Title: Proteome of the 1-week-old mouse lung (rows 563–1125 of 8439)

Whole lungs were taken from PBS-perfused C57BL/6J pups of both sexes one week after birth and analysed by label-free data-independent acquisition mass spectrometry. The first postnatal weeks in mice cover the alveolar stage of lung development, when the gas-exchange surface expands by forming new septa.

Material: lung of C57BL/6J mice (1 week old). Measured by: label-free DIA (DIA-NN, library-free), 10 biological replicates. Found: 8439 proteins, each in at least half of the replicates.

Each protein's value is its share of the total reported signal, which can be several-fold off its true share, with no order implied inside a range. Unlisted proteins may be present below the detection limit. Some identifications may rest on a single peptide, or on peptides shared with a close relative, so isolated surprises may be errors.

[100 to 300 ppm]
RIKEN cDNA 2210010C04 gene (2210010C04Rik); Alanine--tRNA ligase, cytoplasmic (Aars1); 3-ketoacyl-CoA thiolase A, peroxisomal (Acaa1a); Medium-chain specific acyl-CoA dehydrogenase, mitochondrial (Acadm); Short-chain specific acyl-CoA dehydrogenase, mitochondrial (Acads); Short/branched chain specific acyl-CoA dehydrogenase, mitochondrial (Acadsb); Angiotensin-converting enzyme (Ace); Apoptotic chromatin condensation inducer in the nucleus (Acin1); ATP-citrate synthase (Acly); Cytoplasmic aconitate hydratase (Aco1); Cytosolic acyl coenzyme A thioester hydrolase (Acot7); Low molecular weight phosphotyrosine protein phosphatase (Acp1); Beta-actin-like protein 2 (Actbl2); Alpha-adducin (Add1).
Gamma-adducin (Add3); Alcohol dehydrogenase class-3 (Adh5); ADP-ribosylhydrolase ARH1 (Adprh); Agrin (Agrn); GTP:AMP phosphotransferase AK3, mitochondrial (Ak3); A-kinase anchor protein 12 (Akap12); 3-alpha-hydroxysteroid dehydrogenase type 1 (Akr1c14); Delta-aminolevulinic acid dehydratase (Alad); CD166 antigen (Alcam); Aldehyde dehydrogenase, cytosolic 1 (Aldh1a7); Methylmalonate-semialdehyde/malonate-semialdehyde dehydrogenase [acylating], mitochondrial (Aldh6a1); THO complex subunit 4 (Alyref); Acidic leucine-rich nuclear phosphoprotein 32 family member E (Anp32e); Annexin A11 (Anxa11).
Annexin A7 (Anxa7); AP-2 complex subunit alpha-1 (Ap2a1); AP-2 complex subunit alpha-2 (Ap2a2); AP-2 complex subunit mu (Ap2m1); DNA repair nuclease/redox regulator APEX1 (Apex1); Apoptosis inhibitor 5 (Api5); Apolipoprotein A-II (Apoa2); Apolipoprotein E (Apoe); Adenine phosphoribosyltransferase (Aprt); Aquaporin-5 (Aqp5); Coatomer subunit delta (Arcn1); Rho guanine nucleotide exchange factor 7 (Arhgef7); ADP-ribosylation factor-like protein 8B (Arl8b); Actin-related protein 2/3 complex subunit 1B (Arpc1b).
Beta-arrestin-1 (Arrb1); Bifunctional purine biosynthesis protein ATIC (Atic); Atlastin-3 (Atl3); Sodium/potassium-transporting ATPase subunit beta-1 (Atp1b1); Sodium/potassium-transporting ATPase subunit beta-3 (Atp1b3); Plasma membrane calcium-transporting ATPase 1 (Atp2b1); Potassium-transporting ATPase alpha chain 1 (Atp4a); ATP synthase F(1) complex subunit epsilon, mitochondrial (Atp5f1e); ATP synthase F(0) complex subunit g, mitochondrial (Atp5mg); ATP synthase peripheral stalk subunit OSCP, mitochondrial (Atp5po); V-type proton ATPase catalytic subunit A (Atp6v1a); V-type proton ATPase subunit B, brain isoform (Atp6v1b2); V-type proton ATPase subunit E 1 (Atp6v1e1); ATR-interacting protein (Atrip).
Beta-2-microglobulin (B2m); Biglycan (Bgn); BRD4-interacting chromatin-remodeling complex-associated protein (Bicra); Bleomycin hydrolase (Blmh); Transcription factor BTF3 homolog 4 (Btf3l4); Mitotic checkpoint protein BUB3 (Bub3); eIF5-mimic protein 2 (Bzw1); Carbonic anhydrase 4 (Ca4); Multifunctional protein CAD (Cad); Calcitonin gene-related peptide type 1 receptor (Calcrl); Cullin-associated NEDD8-dissociated protein 1 (Cand1); Macrophage-capping protein (Capg); F-actin-capping protein subunit alpha-1 (Capza1); Caspase-3 (Casp3).
Caveolin-2 (Cav2); Chromobox protein homolog 1 (Cbx1); Chromobox protein homolog 5 (Cbx5); T-complex protein 1 subunit delta (Cct4); CD44 antigen (Cd44); CD81 antigen (Cd81); CD9 antigen (Cd9); Hsp90 co-chaperone Cdc37 (Cdc37); Cadherin-5 (Cdh5); CDP-diacylglycerol--inositol 3-phosphatidyltransferase (Cdipt); Liver carboxylesterase 1 (Ces1); Cofilin-2 (Cfl2); Coiled-coil-helix-coiled-coil-helix domain-containing protein 2 (Chchd2); Chitinase-3-like protein 1 (Chi3l1).
Charged multivesicular body protein 4b (Chmp4b); Clathrin light chain B (Cltb); CCHC-type zinc finger nucleic acid binding protein (Cnbp); Cytosolic non-specific dipeptidase (Cndp2); Calponin-1 (Cnn1); Collagen alpha-1(XIV) chain (Col14a1); Collagen alpha-3(IV) chain (Col4a3); Coatomer subunit beta (Copb1); Coatomer subunit beta' (Copb2); Coatomer subunit gamma-1 (Copg1); Coronin-1A (Coro1a); Coronin-1B (Coro1b); Cytochrome c oxidase subunit 7A2, mitochondrial (Cox7a2); Cytochrome c oxidase subunit 7C, mitochondrial (Cox7c).
Ceruloplasmin (Cp); Carboxypeptidase M (Cpm); Copine-3 (Cpne3); Carnitine O-palmitoyltransferase 1, liver isoform (Cpt1a); Adapter molecule crk (Crk); Crk-like protein (Crkl); Exportin-2 (Cse1l); Cystatin-B (Cstb); Cystatin domain-containing 4 (Cstdc4); Cathepsin B (Ctsb); Dipeptidyl peptidase 1 (Ctsc); Pro-cathepsin H (Ctsh); Cathepsin Z (Ctsz); Cubilin (Cubn).
C-X-C motif chemokine 15 (Cxcl15); Cytochrome b5 type B (Cyb5b); Cytochrome c1, heme protein, mitochondrial (Cyc1); Cytoplasmic FMR1-interacting protein 1 (Cyfip1); Cytochrome P450 2B9 (Cyp2b9); Cytochrome P450 4B1 (Cyp4b1); CYFIP-related Rac1 interactor B (Cyrib); Dolichyl-diphosphooligosaccharide--protein glycosyltransferase subunit DAD1 (Dad1); Dystroglycan 1 (Dag1); Aspartate--tRNA ligase, cytoplasmic (Dars1); DAZ-associated protein 1 (Dazap1); Drebrin (Dbn1); Dynactin subunit 2 (Dctn2); N(G),N(G)-dimethylarginine dimethylaminohydrolase 1 (Ddah1).
Putative hydrolase DDAH2 (Ddah2); DNA damage-binding protein 1 (Ddb1); D-dopachrome decarboxylase (Ddt); ATP-dependent RNA helicase DDX1 (Ddx1); Probable ATP-dependent RNA helicase DDX17 (Ddx17); Probable ATP-dependent RNA helicase DDX6 (Ddx6); 2,4-dienoyl-CoA reductase [(3E)-enoyl-CoA-producing], mitochondrial (Decr1); Protein DEK (Dek); ATP-dependent RNA helicase DHX15 (Dhx15); ATP-dependent RNA helicase A (Dhx9); Dihydrolipoyl dehydrogenase, mitochondrial (Dld); DnaJ homolog subfamily A member 2 (Dnaja2); Dynamin-2 (Dnm2); Dynamin-3 (Dnm3).
Aspartyl aminopeptidase (Dnpep); Dihydropyrimidinase-related protein 3 (Dpysl3); Cytoplasmic dynein 1 intermediate chain 2 (Dync1i2); Cytoplasmic dynein 1 light intermediate chain 1 (Dync1li1); Dynein light chain 2, cytoplasmic (Dynll2); Dynein light chain roadblock-type 1 (Dynlrb1); Delta(3,5)-Delta(2,4)-dienoyl-CoA isomerase, mitochondrial (Ech1); Enoyl-CoA hydratase, mitochondrial (Echs1); EF-hand domain-containing protein D2 (Efhd2); Eukaryotic translation initiation factor 2 subunit 1 (Eif2s1); Eukaryotic translation initiation factor 2 subunit 3, X-linked (Eif2s3x); Eukaryotic translation initiation factor 3 subunit A (Eif3a); Eukaryotic translation initiation factor 3 subunit B (Eif3b); Eukaryotic translation initiation factor 3 subunit C (Eif3c).
Eukaryotic translation initiation factor 3 subunit D (Eif3d); Eukaryotic translation initiation factor 3 subunit E (Eif3e); Eukaryotic translation initiation factor 3 subunit L (Eif3l); Eukaryotic initiation factor 4A-III (Eif4a3); Eukaryotic translation initiation factor 4B (Eif4b); Eukaryotic translation initiation factor 4 gamma 1 (Eif4g1); Elastin (Eln); Elongin-B (Elob); EMILIN-1 (Emilin1); Bifunctional glutamate/proline--tRNA ligase (Eprs1); Erbin (Erbin); Enhancer of rudimentary homolog (Erh); Endoplasmic reticulum resident protein 29 (Erp29); Endoplasmic reticulum resident protein 44 (Erp44).
Extended synaptotagmin-1 (Esyt1); Eukaryotic peptide chain release factor subunit 1 (Etf1); Electron transfer flavoprotein subunit beta (Etfb); Junctional adhesion molecule A (F11r); rRNA 2'-O-methyltransferase fibrillarin (Fbl); Fibulin-1 (Fbln1); F-box only protein 40 (Fbxo40); Fibrinogen alpha chain (Fga); Fibrinogen gamma chain (Fgg); Fumarate hydratase, mitochondrial (Fh); FH1/FH2 domain-containing protein 1 (Fhod1); Peptidyl-prolyl cis-trans isomerase FKBP10 (Fkbp10); Peptidyl-prolyl cis-trans isomerase FKBP2 (Fkbp2); Peptidyl-prolyl cis-trans isomerase FKBP4 (Fkbp4).
Peptidyl-prolyl cis-trans isomerase FKBP9 (Fkbp9); Filamin-B (Flnb); Flavin-containing monooxygenase 1 (Fmo1); Dimethylaniline monooxygenase [N-oxide-forming] 2 (Fmo2); Ferritin heavy chain (Fth1); Ferritin light chain 1 (Ftl1); Far upstream element (FUSE)-binding protein 3 (Fubp3); RNA-binding protein FXR1 (Fxr1); Ras GTPase-activating protein-binding protein 1 (G3bp1); Galactokinase (Galk1); Trifunctional purine biosynthetic protein adenosine-3 (Gart); Rab GDP dissociation inhibitor alpha (Gdi1); GTPase IMAP family member 4 (Gimap4); Glyoxalase domain-containing protein 4 (Glod4).
Guanine nucleotide-binding protein subunit alpha-11 (Gna11); Guanine nucleotide-binding protein G(i) subunit alpha-3 (Gnai3); Guanine nucleotide-binding protein G(I)/G(S)/G(O) subunit gamma-12 (Gng12); Guanine nucleotide-binding protein G(I)/G(S)/G(O) subunit gamma-2 (Gng2); Golgi SNAP receptor complex member 1 (Gosr1); Glutathione peroxidase 3 (Gpx3); Phospholipid hydroperoxide glutathione peroxidase GPX4 (Gpx4); Glutathione S-transferase Mu 5 (Gstm5); Guanylate cyclase soluble subunit beta-1 (Gucy1b1); Histone H1.3 (H1-3); GDH/6PGL endoplasmic bifunctional protein (H6pd); Trifunctional enzyme subunit beta, mitochondrial (Hadhb); HAUS augmin-like complex subunit 4 (Haus4); Histone deacetylase 2 (Hdac2).
Hepatoma-derived growth factor (Hdgf); Huntingtin-interacting protein 1 (Hip1); Hexokinase-1 (Hk1); High mobility group protein B3 (Hmgb3); Heterogeneous nuclear ribonucleoprotein D-like (Hnrnpdl); Heterogeneous nuclear ribonucleoprotein H2 (Hnrnph2); Heterogeneous nuclear ribonucleoprotein R (Hnrnpr); Homeodomain-only protein (Hopx); Hippocalcin-like protein 1 (Hpcal1); Hemopexin (Hpx); GTPase HRas (Hras); 3-hydroxyacyl-CoA dehydrogenase type-2 (Hsd17b10); Very-long-chain 3-oxoacyl-CoA reductase (Hsd17b12); Peroxisomal multifunctional enzyme type 2 (Hsd17b4).
Heat shock 70 kDa protein 12B (Hspa12b); Heat shock 70 kDa protein 4 (Hspa4); Heat shock protein beta-1 (Hspb1); Hypoxia up-regulated protein 1 (Hyou1); Intercellular adhesion molecule 1 (Icam1); Intercellular adhesion molecule 2 (Icam2); Isocitrate dehydrogenase [NAD] subunit alpha, mitochondrial (Idh3a); Interferon-induced transmembrane protein 3 (Ifitm3); Cation-independent mannose-6-phosphate receptor (Igf2r); Immunoglobulin heavy constant gamma 2C (Ighg2c); Immunoglobulin kappa constant (Igkc); Immunoglobulin kappa variable 17-127 (Igkv17-121); Interleukin enhancer-binding factor 2 (Ilf2); Interleukin enhancer-binding factor 3 (Ilf3).
MICOS complex subunit Mic60 (Immt); Inositol monophosphatase 1 (Impa1); Indolethylamine N-methyltransferase (Inmt); Isochorismatase domain-containing protein 1 (Isoc1); Integrin alpha-1 (Itga1); Lysine--tRNA ligase (Kars1); BTB/POZ domain-containing protein KCTD12 (Kctd12); Lysine-specific histone demethylase 1A (Kdm1a); Kinesin-1 heavy chain (Kif5b); Kininogen-1 (Kng1); GTPase KRas (Kras); Keratin, type I cytoskeletal 18 (Krt18); Keratin, type II cuticular Hb2 (Krt82); Laminin subunit alpha-4 (Lama4).
Laminin subunit alpha-5 (Lama5); Lysosome-associated membrane glycoprotein 2 (Lamp2); Cytosol aminopeptidase (Lap3); Delta(14)-sterol reductase LBR (Lbr); L-lactate dehydrogenase B chain (Ldhb); LIM domain and actin-binding protein 1 (Lima1); LIM and calponin homology domains-containing protein 1 (Limch1); Lethal(2) giant larvae protein homolog 1 (Llgl1); Protein ERGIC-53 (Lman1); Vesicular integral-membrane protein VIP36 (Lman2); Lamin-B2 (Lmnb2); Lysophosphatidylcholine acyltransferase 1 (Lpcat1); Leucine-rich repeat-containing protein 59 (Lrrc59); U6 snRNA-associated Sm-like protein LSm3 (Lsm3).
U6 snRNA-associated Sm-like protein LSm4 (Lsm4); Leukotriene A-4 hydrolase (Lta4h); Latent-transforming growth factor beta-binding protein 4 (Ltbp4); Putative RNA-binding protein Luc7-like 2 (Luc7l2); Lumican (Lum); Latexin (Lxn); Tyrosine-protein kinase Lyn (Lyn); Lymphatic vessel endothelial hyaluronic acid receptor 1 (Lyve1); Cation-dependent mannose-6-phosphate receptor (M6pr); Core histone macro-H2A.2 (Macroh2a2); Protein mago nashi homolog (Magoh/Magohb); Amine oxidase [flavin-containing] B (Maob); Microtubule-associated protein 4 (Map4); Mitogen-activated protein kinase 3 (Mapk3).
Microtubule-associated protein RP/EB family member 1 (Mapre1); S-adenosylmethionine synthase isoform type-2 (Mat2a); Matrin-3 (Matr3); Muscleblind-like protein 2 (Mbnl2); LRP chaperone MESD (Mesd); Microfibrillar-associated protein 2 (Mfap2); C-type mannose receptor 2 (Mrc2); Mitochondrial amidoxime reducing component 2 (Mtarc2); Cytochrome c oxidase subunit 1 (Mtco1); C-1-tetrahydrofolate synthase, cytoplasmic (Mthfd1); Mucin-6 (Muc6); Myosin regulatory light chain 2, atrial isoform (Myl7); Unconventional myosin-Ib (Myo1b); Unconventional myosin-Ie (Myo1e).
Nascent polypeptide-associated complex subunit alpha, muscle-specific form (Naca); Alpha-N-acetylgalactosaminidase (Naga); N-acetylneuraminate-9-phosphate synthase (Nans); Nucleosome assembly protein 1-like 1 (Nap1l1); Nucleosome assembly protein 1-like 4 (Nap1l4); Asparagine--tRNA ligase, cytoplasmic (Nars1); NAD(P)H-hydrate epimerase (Naxe); NADH dehydrogenase [ubiquinone] 1 alpha subcomplex subunit 13 (Ndufa13); NADH dehydrogenase [ubiquinone] 1 beta subcomplex subunit 6 (Ndufb6); Nebulin (Neb); E3 ubiquitin-protein ligase NEDD4 (Nedd4); Nestin (Nes); Protein Niban 2 (Niban2); Nephronectin (Npnt).
Nebulin-related-anchoring protein (Nrap); Vesicle-fusing ATPase (Nsf); Nucleobindin-1 (Nucb1); Nuclear ubiquitous casein and cyclin-dependent kinase substrate 1 (Nucks1); Nuclear migration protein nudC (Nudc); Cleavage and polyadenylation specificity factor subunit 5 (Nudt21); Nuclear mitotic apparatus protein 1 (Numa1); Nuclear pore complex protein Nup85 (Nup85); Nuclear transport factor 2 (Nutf2); Osteoclast-stimulating factor 1 (Ostf1); Otoancorin (Otoa); Ubiquitin thioesterase OTUB1 (Otub1); Succinyl-CoA:3-ketoacid coenzyme A transferase 1, mitochondrial (Oxct1); Platelet-activating factor acetylhydrolase IB subunit beta (Pafah1b1).
Bifunctional phosphoribosylaminoimidazole carboxylase/phosphoribosylaminoimidazole succinocarboxamide synthetase (Paics); Serine/threonine-protein kinase PAK 2 (Pak2); PALM2-AKAP2 fusion protein (Pakap); Palladin (Palld); Alpha-parvin (Parva); Programmed cell death 6-interacting protein (Pdcd6ip); cGMP-specific 3',5'-cyclic phosphodiesterase (Pde5a); Pyruvate dehydrogenase E1 component subunit alpha, somatic form, mitochondrial (Pdha1); Pyruvate dehydrogenase E1 component subunit beta, mitochondrial (Pdhb); PDZ and LIM domain protein 1 (Pdlim1); PDZ and LIM domain protein 2 (Pdlim2); PDZ and LIM domain protein 3 (Pdlim3); PDZ and LIM domain protein 5 (Pdlim5); PDZ and LIM domain protein 7 (Pdlim7).
Platelet endothelial cell adhesion molecule (Pecam1); ATP-dependent 6-phosphofructokinase, platelet type (Pfkp); Phosphoglucomutase-1 (Pgm1); Phosphopentomutase (Pgm2); Membrane-associated progesterone receptor component 2 (Pgrmc2); Prohibitin 1 (Phb1); Prohibitin-2 (Phb2); PHD finger-like domain-containing protein 5A (Phf5a); Phosphatidylinositol-binding clathrin assembly protein (Picalm); Phosphatidylinositol 3-kinase C2 domain-containing subunit gamma (Pik3c2g); Phosphatidylinositol transfer protein alpha isoform (Pitpna); Perilipin-3 (Plin3); Purine nucleoside phosphorylase (Pnp); Serum paraoxonase/lactonase 3 (Pon3).
NADPH--cytochrome P450 reductase (Por); Periostin (Postn); Inorganic pyrophosphatase (Ppa1); Chemokine subfamily B Cys-X-Cys (Ppbp); Liprin-beta-1 (Ppfibp1); Serine/threonine-protein phosphatase PP1-beta catalytic subunit (Ppp1cb); Protein phosphatase 1 regulatory subunit 14A (Ppp1r14a); Protein phosphatase 3 catalytic subunit alpha (Ppp3ca); Bone marrow proteoglycan (Prg2); cAMP-dependent protein kinase catalytic subunit beta (Prkacb); cAMP-dependent protein kinase type I-alpha regulatory subunit (Prkar1a); Glucosidase 2 subunit beta (Prkcsh); Protein arginine N-methyltransferase 1 (Prmt1); Pre-mRNA-processing factor 19 (Prpf19).
Ribose-phosphate pyrophosphokinase 2 (Prps2); Phosphoserine aminotransferase (Psat1); Proteasome subunit alpha type-3 (Psma3); Proteasome subunit alpha type-5 (Psma5); Proteasome subunit beta type-1 (Psmb1); Proteasome subunit beta type-3 (Psmb3); Proteasome subunit beta type-4 (Psmb4); Proteasome subunit beta type-5 (Psmb5); Proteasome subunit beta type-6 (Psmb6); Proteasome subunit beta type-7 (Psmb7); 26S proteasome regulatory subunit 7 (Psmc2); 26S proteasome regulatory subunit 6A (Psmc3); 26S proteasome regulatory subunit 6B (Psmc4); 26S proteasome regulatory subunit 8 (Psmc5).
26S proteasome non-ATPase regulatory subunit 1 (Psmd1); 26S proteasome non-ATPase regulatory subunit 11 (Psmd11); 26S proteasome non-ATPase regulatory subunit 12 (Psmd12); 26S proteasome non-ATPase regulatory subunit 13 (Psmd13); 26S proteasome non-ATPase regulatory subunit 14 (Psmd14); 26S proteasome non-ATPase regulatory subunit 3 (Psmd3); 26S proteasome non-ATPase regulatory subunit 6 (Psmd6); 26S proteasome non-ATPase regulatory subunit 7 (Psmd7); 26S proteasome non-ATPase regulatory subunit 8 (Psmd8); Proteasome activator complex subunit 2 (Psme2); Polypyrimidine tract-binding protein 2 (Ptbp2); Inactive tyrosine-protein kinase 7 (Ptk7); Serine/threonine-protein phosphatase 2A activator (Ptpa); Transcriptional regulator protein Pur-beta (Purb).
Pyrroline-5-carboxylate reductase 2 (Pycr2); Pyrroline-5-carboxylate reductase 3 (Pycr3); Glycogen phosphorylase, brain form (Pygb); Pregnancy zone protein (Pzp); Dihydropteridine reductase (Qdpr); KH domain-containing RNA-binding protein QKI (Qki); Ras-related protein Rab-18 (Rab18); Ras-related protein Rab-2A (Rab2a); Ras-related protein Rab-5A (Rab5a); Ras-related protein Rab-5C (Rab5c); Ras-related protein Rab-6A (Rab6a); Ras-related protein Rab-8A (Rab8a); UV excision repair protein RAD23 homolog B (Rad23b); RNA-binding protein Raly (Raly).
Ran-specific GTPase-activating protein (Ranbp1); RNA-binding protein 14 (Rbm14); RNA-binding protein 39 (Rbm39); RNA-binding protein 8A (Rbm8a); RNA binding motif protein, X-linked-like-1 (Rbmxl1); Protein RCC2 (Rcc2); Reticulocalbin-1 (Rcn1); Radixin (Rdx); Rho-related GTP-binding protein RhoG (Rhog); Ribonuclease inhibitor (Rnh1); RNA-binding protein with serine-rich domain 1 (Rnps1); Large ribosomal subunit protein eL29 (Rpl29); Large ribosomal subunit protein eL43 (Rpl37a); Small ribosomal subunit protein uS19 (Rps15).
Small ribosomal subunit protein uS14 (Rps29); Ribosomal protein S6 kinase alpha-3 (Rps6ka3); Ribosome-binding protein 1 (Rrbp1); RNA-splicing ligase RtcB homolog (Rtcb); Reticulon-1 (Rtn1); Reticulon-3 (Rtn3); Reticulon-4 (Rtn4); RNA transcription, translation and transport factor protein (RTRAF); RuvB-like 2 (Ruvbl2); Protein S100-A8 (S100a8); Protein S100-G (S100g); SUMO-activating enzyme subunit 1 (Sae1); Scaffold attachment factor B1 (Safb); Deoxynucleoside triphosphate triphosphohydrolase SAMHD1 (Samhd1).
Histone deacetylase complex subunit SAP18 (Sap18); Small COPII coat GTPase SAR1B (Sar1b); SAP domain-containing ribonucleoprotein (Sarnp); Serine--tRNA ligase, cytoplasmic (Sars1); Succinate dehydrogenase [ubiquinone] flavoprotein subunit, mitochondrial (Sdha); Succinate dehydrogenase [ubiquinone] iron-sulfur subunit, mitochondrial (Sdhb); Vesicle-trafficking protein SEC22b (Sec22b); Protein transport protein Sec23A (Sec23a); Protein transport protein Sec31A (Sec31a); Protein transport protein Sec61 subunit alpha isoform 1 (Sec61a1); Septin-2 (Septin2); Septin-4 (Septin4); Septin-9 (Septin9); SERPINE1 mRNA-binding protein 1 (Serbp1).
Alpha-1-antitrypsin 1-2 (Serpina1b); Alpha-1-antitrypsin 1-3 (Serpina1c); Splicing factor 1 (Sf1); Splicing factor 3A subunit 1 (Sf3a1); Splicing factor 3B subunit 1 (Sf3b1); Splicing factor 3B subunit 2 (Sf3b2); Splicing factor 3B subunit 3 (Sf3b3); Sideroflexin-3 (Sfxn3); Endophilin-A2 (Sh3gl1); S-phase kinase-associated protein 1 (Skp1); Mitochondrial 2-oxoglutarate/malate carrier protein (Slc25a11); Long-chain fatty acid transport protein 6 (Slc27a6); Band 3 anion transport protein (Slc4a1); Schlafen family member 5 (Slfn5).
SWI/SNF-related matrix-associated actin-dependent regulator of chromatin subfamily A member 5 (Smarca5); Structural maintenance of chromosomes protein 2 (Smc2); Synaptosomal-associated protein 23 (Snap23); Staphylococcal nuclease domain-containing protein 1 (Snd1); U1 small nuclear ribonucleoprotein 70 kDa (Snrnp70); U1 small nuclear ribonucleoprotein A (Snrpa); U2 small nuclear ribonucleoprotein A' (Snrpa1); Small nuclear ribonucleoprotein Sm D1 (Snrpd1); Small nuclear ribonucleoprotein Sm D2 (Snrpd2); Small nuclear ribonucleoprotein F (Snrpf); Small nuclear ribonucleoprotein G (Snrpg); NHP2-like protein 1 (Snu13); Sorting nexin-12 (Snx12); Sorting nexin-2 (Snx2).
Sorting nexin-3 (Snx3); SPARC (Sparc); Sepiapterin reductase (Spr); Proto-oncogene tyrosine-protein kinase Src (Src); Spermidine synthase (Srm); Serine/arginine-rich splicing factor 10 (Srsf10); Serine/arginine-rich splicing factor 5 (Srsf5); Lupus La protein homolog (Ssb); Translocon-associated protein subunit delta (Ssr4); Hsc70-interacting protein (St13); Stress-induced-phosphoprotein 1 (Stip1); Stomatin (Stom); Dolichyl-diphosphooligosaccharide--protein glycosyltransferase subunit STT3A (Stt3a); Activated RNA polymerase II transcriptional coactivator p15 (Sub1).
Succinate--CoA ligase [ADP-forming] subunit beta, mitochondrial (Sucla2); Succinate--CoA ligase [ADP/GDP-forming] subunit alpha, mitochondrial (Suclg1); Transcription elongation factor SPT6 (Supt6h); Surfeit locus protein 4 (Surf4); Synaptophysin-like protein 1 (Sypl1); TGF-beta-activated kinase 1 and MAP3K7-binding protein 2 (Tab2); Transforming acidic coiled-coil-containing protein 1 (Tacc1); Threonine--tRNA ligase 1, cytoplasmic (Tars1); TBC1 domain family member 15 (Tbc1d15); T-complex protein 1 subunit alpha (Tcp1); Tectonin beta-propeller repeat-containing 2 (Tecpr2); Very-long-chain enoyl-CoA reductase (Tecr); TFG protein (Tfg); Transforming growth factor beta-1-induced transcript 1 protein (Tgfb1i1).
Protein-glutamine gamma-glutamyltransferase 2 (Tgm2); Thrombospondin-1 (Thbs1); Thyroid hormone receptor-associated protein 3 (Thrap3); Tight junction protein 1 (Tjp1); Transmembrane 9 superfamily member 3 (Tm9sf3); Translation machinery-associated protein 7 (Tma7); Transmembrane emp24 domain-containing protein 10 (Tmed10); Transmembrane emp24 domain-containing protein 9 (Tmed9); Voltage-gated monoatomic cation channel TMEM109 (Tmem109); Transmembrane protein 232 (Tmem232); Tropomodulin-3 (Tmod3); Transmembrane protease serine 7 (Tmprss7); DNA topoisomerase 1 (Top1); DNA topoisomerase 2-beta (Top2b).
Tumor protein D54 (Tpd52l2); Tripeptidyl-peptidase 1 (Tpp1); Translationally-controlled tumor protein (Tpt1); Transformer-2 protein homolog beta (Tra2b); E3 ubiquitin-protein ligase TRIM56 (Trim56); TSC22 domain family protein 1 (Tsc22d1); Tetraspanin-8 (Tspan8); Thiosulfate sulfurtransferase (Tst); Tubulin alpha chain-like 3 (Tubal3); Tubulin gamma-1 chain (Tubg1); Elongation factor Tu, mitochondrial (Tufm); Twinfilin-2 (Twf2); Thioredoxin domain-containing protein 17 (Txndc17); Thioredoxin domain-containing protein 5 (Txndc5).
Splicing factor U2AF 35 kDa subunit (U2af1); Splicing factor U2AF 65 kDa subunit (U2af2); U2 snRNP-associated SURP motif-containing protein (U2surp); SUMO-activating enzyme subunit 2 (Uba2); Ubiquitin-conjugating enzyme E2 D2 (Ube2d2); Ubiquitin-conjugating enzyme E2 L3 (Ube2l3); NEDD8-conjugating enzyme Ubc12 (Ube2m); E3 ubiquitin-protein ligase UBR5 (Ubr5); UBX domain-containing protein 1 (Ubxn1); UDP-glucose:glycoprotein glucosyltransferase 1 (Uggt1); Cytochrome b-c1 complex subunit 9 (Uqcr10); Cytochrome b-c1 complex subunit 7 (Uqcrb); Cytochrome b-c1 complex subunit 1, mitochondrial (Uqcrc1); Cytochrome b-c1 complex subunit 2, mitochondrial (Uqcrc2).
Cytochrome b-c1 complex subunit Rieske, mitochondrial (Uqcrfs1); Cytochrome b-c1 complex subunit 8 (Uqcrq); Ubiquitin carboxyl-terminal hydrolase 5 (Usp5); Ubiquitin carboxyl-terminal hydrolase 9Y (Usp9y); Vesicle-associated membrane protein 3 (Vamp3); Vesicle-associated membrane protein-associated protein A (Vapa); Valine--tRNA ligase (Vars1); Intermembrane lipid transfer protein VPS13B (Vps13b); Vacuolar protein sorting-associated protein 26A (Vps26a); Vacuolar protein sorting-associated protein 29 (Vps29); Vacuolar protein sorting-associated protein 35 (Vps35); Vacuolar protein sorting-associated protein 4B (Vps4b); von Willebrand factor A domain-containing protein 5A (Vwa5a); Tryptophan--tRNA ligase, cytoplasmic (Wars1).
Exportin-1 (Xpo1); Y-box-binding protein 3 (Ybx3); DBF4-type zinc finger-containing protein 2 homolog (Zdbf2).